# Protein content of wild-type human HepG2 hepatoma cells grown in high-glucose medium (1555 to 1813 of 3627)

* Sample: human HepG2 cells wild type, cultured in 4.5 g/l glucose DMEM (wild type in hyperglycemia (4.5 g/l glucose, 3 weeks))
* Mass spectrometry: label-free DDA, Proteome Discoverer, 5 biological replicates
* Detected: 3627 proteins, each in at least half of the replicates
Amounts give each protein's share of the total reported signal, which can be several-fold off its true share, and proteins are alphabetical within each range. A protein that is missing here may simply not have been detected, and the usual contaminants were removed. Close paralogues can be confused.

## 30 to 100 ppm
* AARS2 (Alanine--tRNA ligase, mitochondrial) [Q5JTZ9]
* ABCC2 (ATP-binding cassette sub-family C member 2) [Q92887]
* ABCF1 (ATP-binding cassette sub-family F member 1) [Q8NE71]
* ABHD11 (sn-1-specific diacylglycerol lipase ABHD11) [Q8NFV4]
* ABI1 (Abl interactor 1) [Q8IZP0]
* ACAD9 (Complex I assembly factor ACAD9, mitochondrial) [Q9H845]
* ACOT13 (Acyl-coenzyme A thioesterase 13) [Q9NPJ3]
* ACSM2B (Acyl-coenzyme A synthetase ACSM2B, mitochondrial) [Q68CK6]
* ADI1 (Acireductone dioxygenase) [Q9BV57]
* ADK (Adenosine kinase) [P55263]
* AGFG1 (Arf-GAP domain and FG repeat-containing protein 1) [P52594]
* AK1 (Adenylate kinase isoenzyme 1) [P00568]
* ALDH9A1 (4-trimethylaminobutyraldehyde dehydrogenase) [P49189]
* ALG1 (Chitobiosyldiphosphodolichol beta-mannosyltransferase) [Q9BT22]
* AP3B1 (AP-3 complex subunit beta-1) [O00203]
* APOA5 (Apolipoprotein A-V) [Q6Q788]
* AQR (RNA helicase aquarius) [O60306]
* ARF4 (ADP-ribosylation factor 4) [P18085]
* ARFGAP1 (ADP-ribosylation factor GTPase-activating protein 1) [Q8N6T3]
* ARFGAP3 (ADP-ribosylation factor GTPase-activating protein 3) [Q9NP61]
* ARPC5 (Actin-related protein 2/3 complex subunit 5) [O15511]
* ASGR2 (Asialoglycoprotein receptor 2) [P07307]
* ATG9A (Autophagy-related protein 9A) [Q7Z3C6]
* ATP5MK (ATP synthase F(0) complex subunit k, mitochondrial) [Q96IX5]
* ATP6V0A1 (V-type proton ATPase 116 kDa subunit a 1) [Q93050]
* ATP6V1G1 (V-type proton ATPase subunit G 1) [O75348]
* AUP1 (Lipid droplet-regulating VLDL assembly factor AUP1) [Q9Y679]
* B2M (Beta-2-microglobulin) [P61769]
* BCAS2 (Pre-mRNA-splicing factor SPF27) [O75934]
* BCKDK (Branched-chain alpha-ketoacid dehydrogenase kinase) [O14874]
* BHMT (Betaine--homocysteine S-methyltransferase 1) [Q93088]
* BPIFB2 (BPI fold-containing family B member 2) [Q8N4F0]
* BRIX1 (Ribosome biogenesis protein BRX1 homolog) [Q8TDN6]
* BTF3L4 (Transcription factor BTF3 homolog 4) [Q96K17]
* BYSL (Bystin) [Q13895]
* BZW1 (eIF5-mimic protein 2) [Q7L1Q6]
* C8orf82 (UPF0598 protein C8orf82) [Q6P1X6]
* CAPN1 (Calpain-1 catalytic subunit) [P07384]
* CARM1 (Histone-arginine methyltransferase CARM1) [Q86X55]
* CBX5 (Chromobox protein homolog 5) [P45973]
* CDV3 (Protein CDV3 homolog) [Q9UKY7]
* CEACAM1 (Cell adhesion molecule CEACAM1) [P13688]
* CFDP1 (Craniofacial development protein 1) [Q9UEE9]
* CHMP1B (Charged multivesicular body protein 1b) [Q7LBR1]
* CHORDC1 (Cysteine and histidine-rich domain-containing protein 1) [Q9UHD1]
* CHTOP (Chromatin target of PRMT1 protein) [Q9Y3Y2]
* CKAP5 (Cytoskeleton-associated protein 5) [Q14008]
* CLGN (Calmegin) [O14967]
* CLNS1A (Methylosome subunit pICln) [P54105]
* CLPP (ATP-dependent Clp protease proteolytic subunit, mitochondrial) [Q16740]
* CLYBL (Citramalyl-CoA lyase, mitochondrial) [Q8N0X4]
* CNPY3 (Protein canopy homolog 3) [Q9BT09]
* COA3 (Cytochrome c oxidase assembly factor 3 homolog, mitochondrial) [Q9Y2R0]
* COBLL1 (Cordon-bleu protein-like 1) [Q53SF7]
* COG1 (Conserved oligomeric Golgi complex subunit 1) [Q8WTW3]
* COPS2 (COP9 signalosome complex subunit 2) [P61201]
* COPS8 (COP9 signalosome complex subunit 8) [Q99627]
* COQ8A (Atypical kinase COQ8A, mitochondrial) [Q8NI60]
* CORO1B (Coronin-1B) [Q9BR76]
* COX6A1 (Cytochrome c oxidase subunit 6A1, mitochondrial) [P12074]
* COX7A2 (Cytochrome c oxidase subunit 7A2, mitochondrial) [P14406]
* CPE (Carboxypeptidase E) [P16870]
* CRTAP (Cartilage-associated protein) [O75718]
* CTBP1 (C-terminal-binding protein 1) [Q13363]
* CTCF (Transcriptional repressor CTCF) [P49711]
* CTH (Cystathionine gamma-lyase) [P32929]
* CWC15 (Spliceosome-associated protein CWC15 homolog) [Q9P013]
* CYB5R1 (NADH-cytochrome b5 reductase 1) [Q9UHQ9]
* CYP2W1 (Cytochrome P450 2W1) [Q8TAV3]
* D2HGDH (D-2-hydroxyglutarate dehydrogenase, mitochondrial) [Q8N465]
* DBN1 (Drebrin) [Q16643]
* DBT (Lipoamide acyltransferase component of branched-chain alpha-keto acid dehydrogenase complex, mitochondrial) [P11182]
* DCPS (m7GpppX diphosphatase) [Q96C86]
* DCTN1 (Dynactin subunit 1) [Q14203]
* DDX39A (ATP-dependent RNA helicase DDX39A) [O00148]
* DDX56 (Probable ATP-dependent RNA helicase DDX56) [Q9NY93]
* DEK (Protein DEK) [P35659]
* DHRS4 (Dehydrogenase/reductase SDR family member 4) [Q9BTZ2]
* DNAJC19 (Mitochondrial import inner membrane translocase subunit TIM14) [Q96DA6]
* DNPEP (Aspartyl aminopeptidase) [Q9ULA0]
* DNTTIP2 (Deoxynucleotidyltransferase terminal-interacting protein 2) [Q5QJE6]
* DUSP3 (Dual specificity protein phosphatase 3) [P51452]
* ECPAS (Proteasome adapter and scaffold protein ECM29) [Q5VYK3]
* EIF1AX (Eukaryotic translation initiation factor 1A, X-chromosomal) [P47813]
* EIF2B4 (Translation initiation factor eIF2B subunit delta) [Q9UI10]
* EIF3F (Eukaryotic translation initiation factor 3 subunit F) [O00303]
* EIF3K (Eukaryotic translation initiation factor 3 subunit K) [Q9UBQ5]
* EIF4E (Eukaryotic translation initiation factor 4E) [P06730]
* EIF5B (Eukaryotic translation initiation factor 5B) [O60841]
* EMC8 (ER membrane protein complex subunit 8) [O43402]
* EMD (Emerin) [P50402]
* EPS8L2 (Epidermal growth factor receptor kinase substrate 8-like protein 2) [Q9H6S3]
* ERAL1 (GTPase Era, mitochondrial) [O75616]
* FAF2 (FAS-associated factor 2) [Q96CS3]
* FAHD2A (Oxaloacetate tautomerase FAHD2A, mitochondrial) [Q96GK7]
* FAM169A (Soluble lamin-associated protein of 75 kDa) [Q9Y6X4]
* FAM3C (Protein FAM3C) [Q92520]
* FASTKD2 (FAST kinase domain-containing protein 2, mitochondrial) [Q9NYY8]
* FASTKD5 (FAST kinase domain-containing protein 5, mitochondrial) [Q7L8L6]
* GALNT2 (Polypeptide N-acetylgalactosaminyltransferase 2) [Q10471]
* GIGYF2 (GRB10-interacting GYF protein 2) [Q6Y7W6]
* GLG1 (Golgi apparatus protein 1) [Q92896]
* GOLGB1 (Golgin subfamily B member 1) [Q14789]
* GRHPR (Glyoxylate reductase/hydroxypyruvate reductase) [Q9UBQ7]
* GTF2F2 (General transcription factor IIF subunit 2) [P13984]
* HAX1 (HCLS1-associated protein X-1) [O00165]
* HGD (Homogentisate 1,2-dioxygenase) [Q93099]
* HMGCS1 (Hydroxymethylglutaryl-CoA synthase, cytoplasmic) [Q01581]
* HMGN1 (Non-histone chromosomal protein HMG-14) [P05114]
* HNRNPLL (Heterogeneous nuclear ribonucleoprotein L-like) [Q8WVV9]
* HSPB1 (Heat shock protein beta-1) [P04792]
* HUWE1 (E3 ubiquitin-protein ligase HUWE1) [Q7Z6Z7]
* INHBE (Inhibin beta E chain) [P58166]
* IPO7 (Importin-7) [O95373]
* JPT2 (Jupiter microtubule associated homolog 2) [Q9H910]
* KPNA3 (Importin subunit alpha-4) [O00505]
* KRAS (GTPase KRas) [P01116]
* LAMTOR1 (Ragulator complex protein LAMTOR1) [Q6IAA8]
* LEO1 (RNA polymerase-associated protein LEO1) [Q8WVC0]
* LIG3 (DNA ligase 3) [P49916]
* LLGL2 (LLGL scribble cell polarity complex component 2) [Q6P1M3]
* LNPK (Endoplasmic reticulum junction formation protein lunapark) [Q9C0E8]
* MARS2 (Methionine--tRNA ligase, mitochondrial) [Q96GW9]
* MCEE (Methylmalonyl-CoA epimerase, mitochondrial) [Q96PE7]
* MORC2 (ATPase MORC2) [Q9Y6X9]
* MPC2 (Mitochondrial pyruvate carrier 2) [O95563]
* MRPL19 (Large ribosomal subunit protein bL19m) [P49406]
* MRPL28 (Large ribosomal subunit protein bL28m) [Q13084]
* MRPL3 (Large ribosomal subunit protein uL3m) [P09001]
* MRPL40 (Large ribosomal subunit protein mL40) [Q9NQ50]
* MRPL41 (Large ribosomal subunit protein mL41) [Q8IXM3]
* MRPL48 (Large ribosomal subunit protein mL48) [Q96GC5]
* MRPL49 (Large ribosomal subunit protein mL49) [Q13405]
* MRPL50 (Large ribosomal subunit protein mL50) [Q8N5N7]
* MRPL55 (Large ribosomal subunit protein mL55) [Q7Z7F7]
* MRPS27 (Small ribosomal subunit protein mS27) [Q92552]
* MRPS9 (Small ribosomal subunit protein uS9m) [P82933]
* MTX2 (Metaxin-2) [O75431]
* NAP1L1 (Nucleosome assembly protein 1-like 1) [P55209]
* NCEH1 (Neutral cholesterol ester hydrolase 1) [Q6PIU2]
* NDEL1 (Nuclear distribution protein nudE-like 1) [Q9GZM8]
* NDUFA2 (NADH dehydrogenase [ubiquinone] 1 alpha subcomplex subunit 2) [O43678]
* NDUFA5 (NADH dehydrogenase [ubiquinone] 1 alpha subcomplex subunit 5) [Q16718]
* NDUFB5 (NADH dehydrogenase [ubiquinone] 1 beta subcomplex subunit 5, mitochondrial) [O43674]
* NFU1 (NFU1 iron-sulfur cluster scaffold homolog, mitochondrial) [Q9UMS0]
* NID1 (Nidogen-1) [P14543]
* NOB1 (RNA-binding protein NOB1) [Q9ULX3]
* NOC4L (Nucleolar complex protein 4 homolog) [Q9BVI4]
* NOP10 (H/ACA ribonucleoprotein complex subunit 3) [Q9NPE3]
* NPLOC4 (Nuclear protein localization protein 4 homolog) [Q8TAT6]
* NSUN2 (RNA cytosine C(5)-methyltransferase NSUN2) [Q08J23]
* NUDCD2 (NudC domain-containing protein 2) [Q8WVJ2]
* NUP205 (Nuclear pore complex protein Nup205) [Q92621]
* OGFR (Opioid growth factor receptor) [Q9NZT2]
* OSGEP (tRNA N6-adenosine threonylcarbamoyltransferase) [Q9NPF4]
* OTUB1 (Ubiquitin thioesterase OTUB1) [Q96FW1]
* PARN (Poly(A)-specific ribonuclease PARN) [O95453]
* PCCB (Propionyl-CoA carboxylase beta chain, mitochondrial) [P05166]
* PDZK1 (Na(+)/H(+) exchange regulatory cofactor NHE-RF3) [Q5T2W1]
* PIN1 (Peptidyl-prolyl cis-trans isomerase NIMA-interacting 1) [Q13526]
* PIN4 (Peptidyl-prolyl cis-trans isomerase NIMA-interacting 4) [Q9Y237]
* PKP3 (Plakophilin-3) [Q9Y446]
* PLD3 (5'-3' exonuclease PLD3) [Q8IV08]
* PLPBP (Pyridoxal phosphate homeostasis protein) [O94903]
* POLR2C (DNA-directed RNA polymerase II subunit RPB3) [P19387]
* PON2 (Serum paraoxonase/arylesterase 2) [Q15165]
* PPIL1 (Peptidyl-prolyl cis-trans isomerase-like 1) [Q9Y3C6]
* PPP1CB (Serine/threonine-protein phosphatase PP1-beta catalytic subunit) [P62140]
* PRMT1 (Protein arginine N-methyltransferase 1) [Q99873]
* PRPF31 (U4/U6 small nuclear ribonucleoprotein Prp31) [Q8WWY3]
* PRPF4 (U4/U6 small nuclear ribonucleoprotein Prp4) [O43172]
* PSMD13 (26S proteasome non-ATPase regulatory subunit 13) [Q9UNM6]
* PSMF1 (Proteasome inhibitor PI31 subunit) [Q92530]
* PUM1 (Pumilio homolog 1) [Q14671]
* PURA (Transcriptional activator protein Pur-alpha) [Q00577]
* PWP2 (Periodic tryptophan protein 2 homolog) [Q15269]
* QKI (KH domain-containing RNA-binding protein QKI) [Q96PU8]
* QPCTL (Glutaminyl-peptide cyclotransferase-like protein) [Q9NXS2]
* RAB21 (Ras-related protein Rab-21) [Q9UL25]
* RALA (Ras-related protein Ral-A) [P11233]
* RBBP7 (Histone-binding protein RBBP7) [Q16576]
* RDH13 (Retinol dehydrogenase 13) [Q8NBN7]
* RFC2 (Replication factor C subunit 2) [P35250]
* RHOT1 (Mitochondrial Rho GTPase 1) [Q8IXI2]
* RING1 (E3 ubiquitin-protein ligase RING1) [Q06587]
* RNMT (mRNA cap guanine-N(7) methyltransferase) [O43148]
* RNPEP (Aminopeptidase B) [Q9H4A4]
* RPL14 (Large ribosomal subunit protein eL14) [P50914]
* RPL30 (Large ribosomal subunit protein eL30) [P62888]
* RPRD2 (Regulation of nuclear pre-mRNA domain-containing protein 2) [Q5VT52]
* RPS27 (Small ribosomal subunit protein eS27) [P42677]
* RRP15 (RRP15-like protein) [Q9Y3B9]
* SACM1L (Phosphatidylinositol-3-phosphatase SAC1) [Q9NTJ5]
* SAMHD1 (Deoxynucleoside triphosphate triphosphohydrolase SAMHD1) [Q9Y3Z3]
* SAMM50 (Sorting and assembly machinery component 50 homolog) [Q9Y512]
* SAR1A (Small COPII coat GTPase SAR1A) [Q9NR31]
* SCARB1 (Scavenger receptor class B member 1) [Q8WTV0]
* SCLY (Selenocysteine lyase) [Q96I15]
* SCO2 (Protein SCO2 homolog, mitochondrial) [O43819]
* SEC11A (Signal peptidase complex catalytic subunit SEC11A) [P67812]
* SEC61G (Protein transport protein Sec61 subunit gamma) [P60059]
* SEPTIN11 (Septin-11) [Q9NVA2]
* SERPINB1 (Leukocyte elastase inhibitor) [P30740]
* SERPINB6 (Serpin B6) [P35237]
* SFN (14-3-3 protein sigma) [P31947]
* SFXN3 (Sideroflexin-3) [Q9BWM7]
* SH3BGRL3 (SH3 domain-binding glutamic acid-rich-like protein 3) [Q9H299]
* SLC25A4 (ADP/ATP translocase 1) [P12235]
* SMARCD2 (SWI/SNF-related matrix-associated actin-dependent regulator of chromatin subfamily D member 2) [Q92925]
* SNAP23 (Synaptosomal-associated protein 23) [O00161]
* SNRPB2 (U2 small nuclear ribonucleoprotein B'') [P08579]
* SNX1 (Sorting nexin-1) [Q13596]
* SPTLC1 (Serine palmitoyltransferase 1) [O15269]
* SQSTM1 (Sequestosome-1) [Q13501]
* SRP54 (Signal recognition particle subunit SRP54) [P61011]
* STAT3 (Signal transducer and activator of transcription 3) [P40763]
* STRAP (Serine-threonine kinase receptor-associated protein) [Q9Y3F4]
* STRN3 (Striatin-3) [Q13033]
* SUMF2 (Inactive C-alpha-formylglycine-generating enzyme 2) [Q8NBJ7]
* SUOX (Sulfite oxidase, mitochondrial) [P51687]
* SUPT6H (Transcription elongation factor SPT6) [Q7KZ85]
* SYNGR2 (Synaptogyrin-2) [O43760]
* TES (Testin) [Q9UGI8]
* TFB1M (Dimethyladenosine transferase 1, mitochondrial) [Q8WVM0]
* TFPI (Tissue factor pathway inhibitor) [P10646]
* THEM6 (Protein THEM6) [Q8WUY1]
* THOP1 (Thimet oligopeptidase) [P52888]
* TM9SF2 (Transmembrane 9 superfamily member 2) [Q99805]
* TMBIM1 (Protein lifeguard 3) [Q969X1]
* TMED4 (Transmembrane emp24 domain-containing protein 4) [Q7Z7H5]
* TMEM33 (Transmembrane protein 33) [P57088]
* TMT1A (Thiol S-methyltransferase TMT1A) [Q9H8H3]
* TRA2A (Transformer-2 protein homolog alpha) [Q13595]
* TRIM25 (E3 ubiquitin/ISG15 ligase TRIM25) [Q14258]
* TRIM71 (E3 ubiquitin-protein ligase TRIM71) [Q2Q1W2]
* TRIP12 (E3 ubiquitin-protein ligase TRIP12) [Q14669]
* TSKU (Tsukushi) [Q8WUA8]
* TSN (Translin) [Q15631]
* TTC38 (Tetratricopeptide repeat protein 38) [Q5R3I4]
* TWF2 (Twinfilin-2) [Q6IBS0]
* TXLNA (Alpha-taxilin) [P40222]
* UBA6 (Ubiquitin-like modifier-activating enzyme 6) [A0AVT1]
* UBE2M (NEDD8-conjugating enzyme Ubc12) [P61081]
* UBFD1 (Ubiquitin domain-containing protein UBFD1) [O14562]
* UBTF (Nucleolar transcription factor 1) [P17480]
* UROD (Uroporphyrinogen decarboxylase) [P06132]
* USP10 (Ubiquitin carboxyl-terminal hydrolase 10) [Q14694]
* UTP14A (U3 small nucleolar RNA-associated protein 14 homolog A) [Q9BVJ6]
* VAMP3 (Vesicle-associated membrane protein 3) [Q15836]
* VARS2 (Valine--tRNA ligase, mitochondrial) [Q5ST30]
* VPS4A (Vacuolar protein sorting-associated protein 4A) [Q9UN37]
* VPS4B (Vacuolar protein sorting-associated protein 4B) [O75351]
* WBP11 (WW domain-binding protein 11) [Q9Y2W2]
* WDR33 (pre-mRNA 3' end processing protein WDR33) [Q9C0J8]
* WRNIP1 (ATPase WRNIP1) [Q96S55]
* XPO1 (Exportin-1) [O14980]
* YTHDF2 (YTH domain-containing family protein 2) [Q9Y5A9]
* ZFR (Zinc finger RNA-binding protein) [Q96KR1]
* ZNF207 (BUB3-interacting and GLEBS motif-containing protein ZNF207) [O43670]